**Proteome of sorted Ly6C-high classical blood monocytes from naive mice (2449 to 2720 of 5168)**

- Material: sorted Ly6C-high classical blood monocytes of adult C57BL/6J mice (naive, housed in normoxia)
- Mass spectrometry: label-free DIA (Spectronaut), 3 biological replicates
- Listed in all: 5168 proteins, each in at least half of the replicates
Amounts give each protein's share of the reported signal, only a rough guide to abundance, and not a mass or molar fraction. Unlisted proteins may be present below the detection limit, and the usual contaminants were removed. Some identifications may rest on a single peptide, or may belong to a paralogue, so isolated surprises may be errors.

rank	gene	protein	amount (ppm)
2449	Armc8	Armadillo repeat-containing protein 8	23
2450	Tbl2	Transducin beta-like protein 2	23
2451	Amdhd2	N-acetylglucosamine-6-phosphate deacetylase	23
2452	Vrk3	Serine/threonine-protein kinase VRK3	23
2453	Bak1	Bcl-2 homologous antagonist/killer	23
2454	Cdk1	Cyclin-dependent kinase 1	23
2455	Mcrip1	Mapk-regulated corepressor-interacting protein 1	23
2456	Htra2	Serine protease HTRA2, mitochondrial	23
2457	Nlrx1	NLR family member X1	23
2458	Gigyf2	GRB10-interacting GYF protein 2	23
2459	Slc25a20	Mitochondrial carnitine/acylcarnitine carrier protein	23
2460	Cox17	Cytochrome c oxidase copper chaperone	23
2461	Chmp1a	Charged multivesicular body protein 1a	23
2462	Higd1a	HIG1 domain family member 1A, mitochondrial	23
2463	Cavin2	Caveolae-associated protein 2	23
2464	Dmbx1	Diencephalon/mesencephalon homeobox protein 1	23
2465	Gla	Alpha-galactosidase A	23
2466	Tmx2	Thioredoxin-related transmembrane protein 2	23
2467	Chmp3	Charged multivesicular body protein 3	23
2468	Cyp20a1	Cytochrome P450 20A1	23
2469	Eef1e1	Eukaryotic translation elongation factor 1 epsilon-1	23
2470	Ssna1	Microtubule nucleation factor SSNA1	23
2471	Hectd3	E3 ubiquitin-protein ligase HECTD3	23
2472	Gtf2a2	Transcription initiation factor IIA subunit 2	23
2473	Lxn	Latexin	23
2474	Tfip11	Tuftelin-interacting protein 11	23
2475	Taf9	Transcription initiation factor TFIID subunit 9	23
2476	Cox7c	Cytochrome c oxidase subunit 7C, mitochondrial	23
2477	Fcho2	F-BAR domain only protein 2	23
2478	Tusc1	Tumor suppressor candidate gene 1 protein homolog	23
2479	Pelp1	Proline-, glutamic acid- and leucine-rich protein 1	23
2480	Nek7	Serine/threonine-protein kinase Nek7	23
2481	Abhd16a	Phosphatidylserine lipase ABHD16A	23
2482	Trim21	E3 ubiquitin-protein ligase TRIM21	23
2483	Smarca2	SWI/SNF-related matrix-associated actin-dependent regulator of chromatin subfamily A member 2	23
2484	Exosc7	Exosome complex exonuclease RRP42	22
2485	Prkar2a	cAMP-dependent protein kinase type II-alpha regulatory subunit	22
2486	Brix1	Ribosome biogenesis protein BRX1 homolog	22
2487	Ccdc88b	Coiled-coil domain-containing protein 88B	22
2488	Rnf40	E3 ubiquitin-protein ligase BRE1B	22
2489	Ero1b	ERO1-like protein beta	22
2490	Btf3l4	Transcription factor BTF3 homolog 4	22
2491	Clic4	Chloride intracellular channel protein 4	22
2492	Rnaset2a/Rnaset2b	Ribonuclease T2-A	22
2493	Dmap1	DNA methyltransferase 1-associated protein 1	22
2494	Stx17	Syntaxin-17	22
2495	Ndufv3	NADH dehydrogenase [ubiquinone] flavoprotein 3, mitochondrial	22
2496	Acaca	Acetyl-CoA carboxylase 1	22
2497	Tmx1	Thioredoxin-related transmembrane protein 1	22
2498	Nop10	H/ACA ribonucleoprotein complex subunit 3	22
2499	Mtmr3	Phosphatidylinositol-3,5-bisphosphate 3-phosphatase MTMR3	22
2500	Pin1	Peptidyl-prolyl cis-trans isomerase NIMA-interacting 1	22
2501	Sirt7	NAD-dependent protein deacetylase sirtuin-7	22
2502	Nelfcd	Negative elongation factor D	22
2503	Clip1	CAP-Gly domain-containing linker protein 1	22
2504	Gfm1	Elongation factor G, mitochondrial	22
2505	Tollip	Toll-interacting protein	22
2506	Paf1	RNA polymerase II-associated factor 1 homolog	22
2507	Tpp1	Tripeptidyl-peptidase 1	22
2508	Araf	Serine/threonine-protein kinase A-Raf	22
2509	Eipr1	EARP and GARP complex-interacting protein 1	22
2510	Blmh	Bleomycin hydrolase	22
2511	Rap2c	Ras-related protein Rap-2c	22
2512	Pou2f2	POU domain, class 2, transcription factor 2	22
2513	Ints3	Integrator complex subunit 3	22
2514	Mrpl43	Large ribosomal subunit protein mL43	22
2515	Kcnab2	Voltage-gated potassium channel subunit beta-2	22
2516	Blnk	B-cell linker protein	22
2517	Sema4d	Semaphorin-4D	22
2518	Acox3	Peroxisomal acyl-coenzyme A oxidase 3	22
2519	Ppil1	Peptidyl-prolyl cis-trans isomerase-like 1	22
2520	Trappc2l	Trafficking protein particle complex subunit 2-like protein	22
2521	Mfsd10	Major facilitator superfamily domain-containing protein 10	22
2522	Htatip2	Protein HTATIP2	22
2523	Oas3	2'-5'-oligoadenylate synthase 3	22
2524	Nub1	NEDD8 ultimate buster 1	22
2525	Adpgk	ADP-dependent glucokinase	22
2526	Timm9	Mitochondrial import inner membrane translocase subunit Tim9	22
2527	Vbp1	Prefoldin subunit 3	22
2528	Atp5mj	ATP synthase F(0) complex subunit j, mitochondrial	22
2529	Eps8	Epidermal growth factor receptor kinase substrate 8	22
2530	Ppt2	Lysosomal thioesterase PPT2	22
2531	Chmp2a	Charged multivesicular body protein 2a	22
2532	Osgep	tRNA N6-adenosine threonylcarbamoyltransferase	22
2533	Hypk	Huntingtin-interacting protein K	22
2534	Emc4	ER membrane protein complex subunit 4	22
2535	Tpt1	Translationally-controlled tumor protein	22
2536	Adar	Double-stranded RNA-specific adenosine deaminase	22
2537	Edc3	Enhancer of mRNA-decapping protein 3	22
2538	Plgrkt	Plasminogen receptor (KT)	22
2539	Ubxn4	UBX domain-containing protein 4	22
2540	Chmp5	Charged multivesicular body protein 5	22
2541	Cstb	Cystatin-B	22
2542	Stxbp3	Syntaxin-binding protein 3	22
2543	Osbpl9	Oxysterol-binding protein-related protein 9	22
2544	Dido1	Death-inducer obliterator 1	22
2545	Fuca1	Tissue alpha-L-fucosidase	22
2546	Vdac2	Non-selective voltage-gated ion channel VDAC2	22
2547	Timm8a1	Mitochondrial import inner membrane translocase subunit Tim8 A	22
2548	Mrps27	Small ribosomal subunit protein mS27	21
2549	Mtch1	Mitochondrial carrier homolog 1	21
2550	Cetn2	Centrin-2	21
2551	Cdk9	Cyclin-dependent kinase 9	21
2552	Mpst	3-mercaptopyruvate sulfurtransferase	21
2553	Tut7	Terminal uridylyltransferase 7	21
2554	Stx4	Syntaxin-4	21
2555	Adnp	Activity-dependent neuroprotector homeobox protein	21
2556	Dcaf7	DDB1- and CUL4-associated factor 7	21
2557	Irf9	Interferon regulatory factor 9	21
2558	Asl	Argininosuccinate lyase	21
2559	Grk6	G protein-coupled receptor kinase 6	21
2560	Ubl4a	Ubiquitin-like protein 4A	21
2561	Npc1	NPC intracellular cholesterol transporter 1	21
2562	Gins3	DNA replication complex GINS protein PSF3	21
2563	Nemf	Ribosome quality control complex subunit NEMF	21
2564	Vps18	Vacuolar protein sorting-associated protein 18 homolog	21
2565	Brcc3	Lys-63-specific deubiquitinase BRCC36	21
2566	Xab2	Pre-mRNA-splicing factor SYF1	21
2567	Wdr43	WD repeat-containing protein 43	21
2568	Limd1	LIM domain-containing protein 1	21
2569	Prkag2	5'-AMP-activated protein kinase subunit gamma-2	21
2570	Snx20	Sorting nexin-20	21
2571	Camkk2	Calcium/calmodulin-dependent protein kinase kinase 2	21
2572	Timm17b	Mitochondrial import inner membrane translocase subunit Tim17-B	21
2573	Mrpl18	Large ribosomal subunit protein uL18m	21
2574	Pold3	DNA polymerase delta subunit 3	21
2575	Pafah1b3	Platelet-activating factor acetylhydrolase IB subunit alpha1	21
2576	Ubash3b	Ubiquitin-associated and SH3 domain-containing protein B	21
2577	Jpt1	Jupiter microtubule associated homolog 1	21
2578	Polr2g	DNA-directed RNA polymerase II subunit RPB7	21
2579	Prxl2b	Prostamide/prostaglandin F synthase	21
2580	Acox1	Peroxisomal acyl-coenzyme A oxidase 1	21
2581	Znf148	Zinc finger protein 148	21
2582	Lgals3bp	Galectin-3-binding protein	21
2583	Casc3	Protein CASC3	21
2584	Stx6	Syntaxin-6	21
2585	Rbm26	RNA-binding protein 26	21
2586	Rabif	Guanine nucleotide exchange factor MSS4	21
2587	Pik3c2a	Phosphatidylinositol 4-phosphate 3-kinase C2 domain-containing subunit alpha	21
2588	Aif1	Allograft inflammatory factor 1	21
2589	Sf3a2	Splicing factor 3A subunit 2	21
2590	Rab9a	Ras-related protein Rab-9A	21
2591	Afg3l2	Mitochondrial inner membrane m-AAA protease component AFG3L2	21
2592	Ahctf1	Protein ELYS	21
2593	Alg5	Dolichyl-phosphate beta-glucosyltransferase	21
2594	Spr	Sepiapterin reductase	21
2595	Rrs1	Ribosome biogenesis regulatory protein homolog	21
2596	Pitpnb	Phosphatidylinositol transfer protein beta isoform	21
2597	Gbe1	1,4-alpha-glucan-branching enzyme	21
2598	Svip	Small VCP/p97-interacting protein	21
2599	Exosc9	Exosome complex component RRP45	21
2600	Itgb7	Integrin beta-7	20
2601	Itch	E3 ubiquitin-protein ligase Itchy	20
2602	Ctps1	CTP synthase 1	20
2603	Eif2b4	Translation initiation factor eIF2B subunit delta	20
2604	Gps2	G protein pathway suppressor 2	20
2605	Zmiz1	Zinc finger MIZ domain-containing protein 1	20
2606	Isca2	Iron-sulfur cluster assembly 2 homolog, mitochondrial	20
2607	Ddx54	ATP-dependent RNA helicase DDX54	20
2608	Ttll12	Tubulin--tyrosine ligase-like protein 12	20
2609	Nhp2	H/ACA ribonucleoprotein complex subunit 2	20
2610	M6pr	Cation-dependent mannose-6-phosphate receptor	20
2611	Manf	Mesencephalic astrocyte-derived neurotrophic factor	20
2612	Vps39	Vam6/Vps39-like protein	20
2613	Dpp9	Dipeptidyl peptidase 9	20
2614	Rbm27	RNA-binding protein 27	20
2615	Snrnp27	U4/U6.U5 small nuclear ribonucleoprotein 27 kDa protein	20
2616	Rrp9	U3 small nucleolar RNA-interacting protein 2	20
2617	Sap30bp	SAP30-binding protein	20
2618	Ate1	Arginyl-tRNA--protein transferase 1	20
2619	Znf22	Zinc finger protein 22	20
2620	Ensa	Alpha-endosulfine	20
2621	Brd2	Bromodomain-containing protein 2	20
2622	H2-Ab1	H-2 class II histocompatibility antigen, A beta chain	20
2623	Trim32	E3 ubiquitin-protein ligase TRIM32	20
2624	Xrn1	5'-3' exoribonuclease 1	20
2625	Sike1	Suppressor of IKBKE 1	20
2626	Exoc7	Exocyst complex component 7	20
2627	Tmem11	Transmembrane protein 11, mitochondrial	20
2628	Ifih1	Interferon-induced helicase C domain-containing protein 1	20
2629	Rpl22l1	Ribosomal protein eL22-like 1	20
2630	Tmco1	Calcium load-activated calcium channel	20
2631	Zfr	Zinc finger RNA-binding protein	20
2632	Gdi1	Rab GDP dissociation inhibitor alpha	20
2633	Mecp2	Methyl-CpG-binding protein 2	20
2634	Cgas	Cyclic GMP-AMP synthase	20
2635	Osbpl11	Oxysterol-binding protein-related protein 11	20
2636	Eml3	Echinoderm microtubule-associated protein-like 3	20
2637	Pdxdc1	Pyridoxal-dependent decarboxylase domain-containing protein 1	20
2638	Pdk3	[Pyruvate dehydrogenase (acetyl-transferring)] kinase isozyme 3, mitochondrial	20
2639	Plpbp	Pyridoxal phosphate homeostasis protein	20
2640	Stxbp6	Syntaxin-binding protein 6	20
2641	Milr1	Allergin-1	20
2642	Sbno1	Protein strawberry notch homolog 1	20
2643	Znf385a	Zinc finger protein 385A	20
2644	Commd5	COMM domain-containing protein 5	20
2645	Rnf20	E3 ubiquitin-protein ligase BRE1A	20
2646	Commd9	COMM domain-containing protein 9	20
2647	Wdr12	Ribosome biogenesis protein WDR12	20
2648	Nvl	Nuclear valosin-containing protein-like	20
2649	Nhsl2	NHS-like protein 2	20
2650	Chmp1b1	Charged multivesicular body protein 1B1	20
2651	Aqp1	Aquaporin-1	20
2652	Atp6ap2	Renin receptor	20
2653	Ppa2	Inorganic pyrophosphatase 2, mitochondrial	20
2654	Ahcyl1	S-adenosylhomocysteine hydrolase-like protein 1	20
2655	Bcl2l1	Bcl-2-like protein 1	20
2656	Ociad1	OCIA domain-containing protein 1	20
2657	Mtmr6	Phosphatidylinositol-3,5-bisphosphate 3-phosphatase MTMR6	20
2658	Cask	Peripheral plasma membrane protein CASK	20
2659	Hmgn5	High mobility group nucleosome-binding domain-containing protein 5	20
2660	Cd300a	CMRF35-like molecule 8	20
2661	Ccdc88a	Girdin	20
2662	Ddx41	Probable ATP-dependent RNA helicase DDX41	20
2663	Wdhd1	WD repeat and HMG-box DNA-binding protein 1	20
2664	Bysl	Bystin	20
2665	Lima1	LIM domain and actin-binding protein 1	20
2666	Rrp1b	Ribosomal RNA processing protein 1 homolog B	19
2667	Nfatc1	Nuclear factor of activated T-cells, cytoplasmic 1	19
2668	Lemd2	LEM domain-containing protein 2	19
2669	Ftsj3	pre-rRNA 2'-O-ribose RNA methyltransferase FTSJ3	19
2670	Znfx1	NFX1-type zinc finger-containing protein 1	19
2671	Sun1	SUN domain-containing protein 1	19
2672	Dus3l	tRNA-dihydrouridine(47) synthase [NAD(P)(+)]-like	19
2673	Snx17	Sorting nexin-17	19
2674	Galc	Galactocerebrosidase	19
2675	Ppp1r10	Serine/threonine-protein phosphatase 1 regulatory subunit 10	19
2676	Rps6ka4	Ribosomal protein S6 kinase alpha-4	19
2677	Hdac2	Histone deacetylase 2	19
2678	Zzef1	Zinc finger ZZ-type and EF-hand domain-containing protein 1	19
2679	Mcu	Calcium uniporter protein, mitochondrial	19
2680	Stat5a	Signal transducer and activator of transcription 5A	19
2681	Tfam	Transcription factor A, mitochondrial	19
2682	Dhx8	ATP-dependent RNA helicase DHX8	19
2683	Acot8	Acyl-coenzyme A thioesterase 8	19
2684	Slc16a3	Monocarboxylate transporter 4	19
2685	Camk1d	Calcium/calmodulin-dependent protein kinase type 1D	19
2686	Rbm34	RNA-binding protein 34	19
2687	Sugp1	SURP and G-patch domain-containing protein 1	19
2688	Gabpb2	GA-binding protein subunit beta-2	19
2689	Clpx	ATP-dependent clpX-like chaperone, mitochondrial	19
2690	Vamp7	Vesicle-associated membrane protein 7	19
2691	Aspscr1	Tether containing UBX domain for GLUT4	19
2692	Spast	Spastin	19
2693	Tbc1d5	TBC1 domain family member 5	19
2694	Ppie	Peptidyl-prolyl cis-trans isomerase E	19
2695	Tsfm	Elongation factor Ts, mitochondrial	19
2696	Chmp1b2	Charged multivesicular body protein 1B2	19
2697	Hpx	Hemopexin	19
2698	Git1	ARF GTPase-activating protein GIT1	19
2699	Gnl3	Guanine nucleotide-binding protein-like 3	19
2700	Lrch1	Leucine-rich repeat and calponin homology domain-containing protein 1	19
2701	Polr2d	DNA-directed RNA polymerase II subunit RPB4	19
2702	Fanci	Fanconi anemia group I protein homolog	19
2703	Bloc1s2	Biogenesis of lysosome-related organelles complex 1 subunit 2	19
2704	Trappc2	Trafficking protein particle complex subunit 2	19
2705	Exoc2	Exocyst complex component 2	19
2706	Xrcc1	DNA repair protein XRCC1	19
2707	Ylpm1	YLP motif-containing protein 1	19
2708	Gp1bb	Platelet glycoprotein Ib beta chain	19
2709	Uba3	NEDD8-activating enzyme E1 catalytic subunit	19
2710	Chlsn	Cholesin	19
2711	Rbm4	RNA-binding protein 4	19
2712	Mrpl11	Large ribosomal subunit protein uL11m	19
2713	Grhpr	Glyoxylate reductase/hydroxypyruvate reductase	19
2714	Mob2	MOB kinase activator 2	19
2715	Mib1	E3 ubiquitin-protein ligase MIB1	19
2716	Dhodh	Dihydroorotate dehydrogenase (quinone), mitochondrial	19
2717	Coasy	Bifunctional coenzyme A synthase	19
2718	Cr1l	Complement component receptor 1-like protein	19
2719	Lbh	Protein LBH	19
2720	Coq6	Ubiquinone biosynthesis monooxygenase COQ6, mitochondrial	19